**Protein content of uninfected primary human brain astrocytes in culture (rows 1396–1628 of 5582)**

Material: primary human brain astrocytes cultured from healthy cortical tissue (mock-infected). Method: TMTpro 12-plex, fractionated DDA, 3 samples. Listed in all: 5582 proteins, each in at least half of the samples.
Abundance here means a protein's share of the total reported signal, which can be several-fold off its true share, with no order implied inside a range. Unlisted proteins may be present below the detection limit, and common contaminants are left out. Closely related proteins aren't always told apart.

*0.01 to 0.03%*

| gene | name |
| --- | --- |
| AASS | Alpha-aminoadipic semialdehyde synthase, mitochondrial |
| ACP2 | Lysosomal acid phosphatase |
| ACTN3 | Alpha-actinin-3 |
| ADAM17 | Disintegrin and metalloproteinase domain-containing protein 17 |
| AFAP1 | Actin filament-associated protein 1 |
| AKR7A2 | Aflatoxin B1 aldehyde reductase member 2 |
| ALDH3A2 | Aldehyde dehydrogenase family 3 member A2 |
| ANP32B | Acidic leucine-rich nuclear phosphoprotein 32 family member B |
| AP3D1 | AP-3 complex subunit delta-1 |
| APEH | Acylamino-acid-releasing enzyme |
| ARF6 | ADP-ribosylation factor 6 |
| ARFGAP1 | ADP-ribosylation factor GTPase-activating protein 1 |
| ARHGEF2 | Rho guanine nucleotide exchange factor 2 |
| ARL1 | ADP-ribosylation factor-like protein 1 |
| ARL8B | ADP-ribosylation factor-like protein 8B |
| ASCC3 | Activating signal cointegrator 1 complex subunit 3 |
| ATAD1 | Outer mitochondrial transmembrane helix translocase |
| ATP2B1 | Plasma membrane calcium-transporting ATPase 1 |
| ATP5MJ | ATP synthase F(0) complex subunit j, mitochondrial |
| ATP6AP1 | V-type proton ATPase subunit S1 |
| BCAT2 | Branched-chain-amino-acid aminotransferase, mitochondrial |
| BCKDHA | 2-oxoisovalerate dehydrogenase subunit alpha, mitochondrial |
| BPNT2 | Golgi-resident adenosine 3',5'-bisphosphate 3'-phosphatase |
| C1QBP | Complement component 1 Q subcomponent-binding protein, mitochondrial |
| CBR1 | Carbonyl reductase [NADPH] 1 |
| CBX5 | Chromobox protein homolog 5 |
| CCPG1 | Cell cycle progression protein 1 |
| CDK11B | Cyclin-dependent kinase 11B |
| CEP170 | Centrosomal protein of 170 kDa |
| CERS2 | Ceramide synthase 2 |
| CHMP4B | Charged multivesicular body protein 4b |
| CHP1 | Calcineurin B homologous protein 1 |
| CIRBP | Cold-inducible RNA-binding protein |
| CLCC1 | Chloride channel CLIC-like protein 1 |
| CLN5 | Bis(monoacylglycero)phosphate synthase CLN5 |
| COX7B | Cytochrome c oxidase subunit 7B, mitochondrial |
| CPSF6 | Cleavage and polyadenylation specificity factor subunit 6 |
| CSNK2A2 | Casein kinase II subunit alpha' |
| CTNNBL1 | Beta-catenin-like protein 1 |
| CTTNBP2NL | CTTNBP2 N-terminal-like protein |
| CYB5B | Cytochrome b5 type B |
| DCXR | L-xylulose reductase |
| DDAH2 | Putative hydrolase DDAH2 |
| DDRGK1 | DDRGK domain-containing protein 1 |
| DDX6 | Probable ATP-dependent RNA helicase DDX6 |
| DHCR7 | 7-dehydrocholesterol reductase |
| DHX29 | ATP-dependent RNA helicase DHX29 |
| DNAJC1 | DnaJ homolog subfamily C member 1 |
| DNAJC8 | DnaJ homolog subfamily C member 8 |
| DOCK7 | Dedicator of cytokinesis protein 7 |
| DSG2 | Desmoglein-2 |
| EEF1E1 | Eukaryotic translation elongation factor 1 epsilon-1 |
| EIF3F | Eukaryotic translation initiation factor 3 subunit F |
| EIF3K | Eukaryotic translation initiation factor 3 subunit K |
| EIF3M | Eukaryotic translation initiation factor 3 subunit M |
| EIF4A2 | Eukaryotic initiation factor 4A-II |
| EMC7 | Endoplasmic reticulum membrane protein complex subunit 7 |
| EPPK1 | Epiplakin |
| EPS15L1 | Epidermal growth factor receptor substrate 15-like 1 |
| ERGIC3 | Endoplasmic reticulum-Golgi intermediate compartment protein 3 |
| ESD | S-formylglutathione hydrolase |
| ETF1 | Eukaryotic peptide chain release factor subunit 1 |
| EXOSC10 | Exosome complex component 10 |
| FABP7 | Fatty acid-binding protein, brain |
| FKBP11 | Peptidyl-prolyl cis-trans isomerase FKBP11 |
| FKBP4 | Peptidyl-prolyl cis-trans isomerase FKBP4 |
| FTSJ3 | pre-rRNA 2'-O-ribose RNA methyltransferase FTSJ3 |
| GALNT10 | Polypeptide N-acetylgalactosaminyltransferase 10 |
| GAR1 | H/ACA ribonucleoprotein complex subunit 1 |
| GBE1 | 1,4-alpha-glucan-branching enzyme |
| GCAT | 2-amino-3-ketobutyrate coenzyme A ligase, mitochondrial |
| GET3 | ATPase GET3 |
| GFM2 | Ribosome-releasing factor 2, mitochondrial |
| GLO1 | Lactoylglutathione lyase |
| GLRX3 | Glutaredoxin-3 |
| GMPS | GMP synthase [glutamine-hydrolyzing] |
| GNA13 | Guanine nucleotide-binding protein subunit alpha-13 |
| GPC1 | Glypican-1 |
| GPX7 | Glutathione peroxidase 7 |
| GRHPR | Glyoxylate reductase/hydroxypyruvate reductase |
| GRPEL1 | GrpE protein homolog 1, mitochondrial |
| GSPT1 | Eukaryotic peptide chain release factor GTP-binding subunit ERF3A |
| GSR | Glutathione reductase, mitochondrial |
| GSTM3 | Glutathione S-transferase Mu 3 |
| GTPBP4 | GTP-binding protein 4 |
| GUSB | Beta-glucuronidase |
| H1-10 | Histone H1.10 |
| H2AZ2 | Histone H2A.V |
| HDHD5 | Haloacid dehalogenase-like hydrolase domain-containing 5 |
| HEATR1 | HEAT repeat-containing protein 1 |
| HMGB2 | High mobility group protein B2 |
| HMGN2 | Non-histone chromosomal protein HMG-17 |
| HSPA12A | Heat shock 70 kDa protein 12A |
| HSPH1 | Heat shock protein 105 kDa |
| HTATSF1 | 17S U2 SnRNP complex component HTATSF1 |
| IDE | Insulin-degrading enzyme |
| INA | Alpha-internexin |
| ITPR3 | Inositol 1,4,5-trisphosphate-gated calcium channel ITPR3 |
| LUC7L2 | Putative RNA-binding protein Luc7-like 2 |
| MAPK1 | Mitogen-activated protein kinase 1 |
| MCCC2 | Methylcrotonoyl-CoA carboxylase beta chain, mitochondrial |
| MCM2 | DNA replication licensing factor MCM2 |
| MCM4 | DNA replication licensing factor MCM4 |
| MINPP1 | Multiple inositol polyphosphate phosphatase 1 |
| MPZL1 | Myelin protein zero-like protein 1 |
| MRPL15 | Large ribosomal subunit protein uL15m |
| MRPL39 | Large ribosomal subunit protein mL39 |
| MRPL43 | Large ribosomal subunit protein mL43 |
| MRPS2 | Small ribosomal subunit protein uS2m |
| MTHFD2 | Bifunctional methylenetetrahydrofolate dehydrogenase/cyclohydrolase, mitochondrial |
| MYEF2 | Myelin expression factor 2 |
| MYH14 | Myosin-14 |
| MYH16 | Putative uncharacterized protein MYH16 |
| NADK2 | NAD kinase 2, mitochondrial |
| NAT10 | RNA cytidine acetyltransferase |
| NCSTN | Nicastrin |
| NDUFA8 | NADH dehydrogenase [ubiquinone] 1 alpha subcomplex subunit 8 |
| NDUFC2 | NADH dehydrogenase [ubiquinone] 1 subunit C2 |
| NDUFS7 | NADH dehydrogenase [ubiquinone] iron-sulfur protein 7, mitochondrial |
| NDUFS8 | NADH dehydrogenase [ubiquinone] iron-sulfur protein 8, mitochondrial |
| NIPSNAP2 | Protein NipSnap homolog 2 |
| NLN | Neurolysin, mitochondrial |
| NME3 | Nucleoside diphosphate kinase 3 |
| NOC3L | Nucleolar complex protein 3 homolog |
| NUCB2 | Nucleobindin-2 |
| NUCKS1 | Nuclear ubiquitous casein and cyclin-dependent kinase substrate 1 |
| NUP107 | Nuclear pore complex protein Nup107 |
| ODR4 | Protein odr-4 homolog |
| OSBPL8 | Oxysterol-binding protein-related protein 8 |
| PAK2 | Serine/threonine-protein kinase PAK 2 |
| PALS2 | Protein PALS2 |
| PAPPA | Pappalysin-1 |
| PAPSS1 | Bifunctional 3'-phosphoadenosine 5'-phosphosulfate synthase 1 |
| PCCA | Propionyl-CoA carboxylase alpha chain, mitochondrial |
| PCMT1 | Protein-L-isoaspartate(D-aspartate) O-methyltransferase |
| PDP1 | [Pyruvate dehydrogenase [acetyl-transferring]]-phosphatase 1, mitochondrial |
| PFKM | ATP-dependent 6-phosphofructokinase, muscle type |
| PFN2 | Profilin-2 |
| PGLS | 6-phosphogluconolactonase |
| PHGDH | D-3-phosphoglycerate dehydrogenase |
| PIGS | GPI-anchor transamidase component PIGS |
| PLAA | Phospholipase A-2-activating protein |
| PLGRKT | Plasminogen receptor (KT) |
| POGLUT3 | Protein O-glucosyltransferase 3 |
| POLR2B | DNA-directed RNA polymerase II subunit RPB2 |
| PPIC | Peptidyl-prolyl cis-trans isomerase C |
| PPM1G | Protein phosphatase 1G |
| PPP1R18 | Phostensin |
| PREP | Prolyl endopeptidase |
| PRKRA | Interferon-inducible double-stranded RNA-dependent protein kinase activator A |
| PRRC1 | Protein PRRC1 |
| PRRC2C | Protein PRRC2C |
| PSAT1 | Phosphoserine aminotransferase |
| PSME3 | Proteasome activator complex subunit 3 |
| PTCD3 | Small ribosomal subunit protein mS39 |
| PTDSS2 | Phosphatidylserine synthase 2 |
| PTGES2 | Prostaglandin E synthase 2 |
| PTGR1 | Prostaglandin reductase 1 |
| PTMA | Prothymosin alpha |
| PTMS | Parathymosin |
| PTPRJ | Receptor-type tyrosine-protein phosphatase eta |
| PURB | Transcriptional regulator protein Pur-beta |
| QKI | KH domain-containing RNA-binding protein QKI |
| RAB23 | Ras-related protein Rab-23 |
| RAB35 | Ras-related protein Rab-35 |
| RAB5B | Ras-related protein Rab-5B |
| RAC1 | Ras-related C3 botulinum toxin substrate 1 |
| RBBP7 | Histone-binding protein RBBP7 |
| RBP1 | Retinol-binding protein 1 |
| RCC1 | Regulator of chromosome condensation |
| REXO2 | Oligoribonuclease, mitochondrial |
| RMDN3 | Regulator of microtubule dynamics protein 3 |
| RNPS1 | RNA-binding protein with serine-rich domain 1 |
| RPL36A | Large ribosomal subunit protein eL42 |
| RPS26 | Small ribosomal subunit protein eS26 |
| RPS4Y1 | Small ribosomal subunit protein eS4, Y isoform 1 |
| RRAS2 | Ras-related protein R-Ras2 |
| RRP12 | RRP12-like protein |
| RTN1 | Reticulon-1 |
| RTRAF | RNA transcription, translation and transport factor protein |
| SCAMP1 | Secretory carrier-associated membrane protein 1 |
| SCAMP3 | Secretory carrier-associated membrane protein 3 |
| SCO1 | Protein SCO1 homolog, mitochondrial |
| SCRN1 | Secernin-1 |
| SEC13 | Protein SEC13 homolog |
| SEC24C | Protein transport protein Sec24C |
| SEC24D | Protein transport protein Sec24D |
| SEC61B | Protein transport protein Sec61 subunit beta |
| SEC62 | Translocation protein SEC62 |
| SF3A2 | Splicing factor 3A subunit 2 |
| SH3GLB1 | Endophilin-B1 |
| SLC25A10 | Mitochondrial dicarboxylate carrier |
| SLC30A9 | Proton-coupled zinc antiporter SLC30A9, mitochondrial |
| SLC44A2 | Choline transporter-like protein 2 |
| SLC4A7 | Sodium bicarbonate cotransporter 3 |
| SLTM | SAFB-like transcription modulator |
| SMARCC1 | SWI/SNF complex subunit SMARCC1 |
| SNRPB | Small nuclear ribonucleoprotein-associated proteins B and B' |
| SNRPB2 | U2 small nuclear ribonucleoprotein B'' |
| SNRPG | Small nuclear ribonucleoprotein G |
| SNX6 | Sorting nexin-6 |
| SON | Protein SON |
| SPCS3 | Signal peptidase complex subunit 3 |
| SRSF4 | Serine/arginine-rich splicing factor 4 |
| STMN1 | Stathmin |
| STOM | Stomatin |
| STX4 | Syntaxin-4 |
| SUGP2 | SURP and G-patch domain-containing protein 2 |
| SUPT6H | Transcription elongation factor SPT6 |
| SURF4 | Surfeit locus protein 4 |
| SYNJ2BP | Synaptojanin-2-binding protein |
| TES | Testin |
| TGFB2 | Transforming growth factor beta-2 proprotein |
| TMED7 | Transmembrane emp24 domain-containing protein 7 |
| TNPO1 | Transportin-1 |
| TOLLIP | Toll-interacting protein |
| TP53I3 | Quinone oxidoreductase PIG3 |
| TRAM1 | Translocating chain-associated membrane protein 1 |
| TRAM2 | Translocating chain-associated membrane protein 2 |
| TRIOBP | TRIO and F-actin-binding protein |
| TRIP12 | E3 ubiquitin-protein ligase TRIP12 |
| TUBA4A | Tubulin alpha-4A chain |
| TXNDC12 | Thioredoxin domain-containing protein 12 |
| U2AF1 | Splicing factor U2AF 35 kDa subunit |
| U2SURP | U2 snRNP-associated SURP motif-containing protein |
| VAMP7 | Vesicle-associated membrane protein 7 |
| VCAM1 | Vascular cell adhesion protein 1 |
| VWA1 | von Willebrand factor A domain-containing protein 1 |
| WDR18 | WD repeat-containing protein 18 |
| WDR82 | WD repeat-containing protein 82 |
| WNK1 | Serine/threonine-protein kinase WNK1 |
| WNT5A | Protein Wnt-5a |
| ZNF638 | Zinc finger protein 638 |